Title: Outer envelope protein 80, chloroplastic (OEP80), Oryza sativa [Q6H7M7]

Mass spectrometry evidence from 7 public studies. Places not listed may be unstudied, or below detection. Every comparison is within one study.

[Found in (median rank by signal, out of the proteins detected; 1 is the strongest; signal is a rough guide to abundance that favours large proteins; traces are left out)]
- leaf (Oryza sativa with Magnaporthe oryzae) | #920 of 2300 (1 study)
- seed | #1800 of 6000 (1 study)
- shoot | #1700 of 4300 (1 study)
- leaf | #2200 of 6800 (6 studies, 490 to 3400)
- shoot (Oryza sativa with Rhizoctonia solani) | #1800 of 4300 (1 study)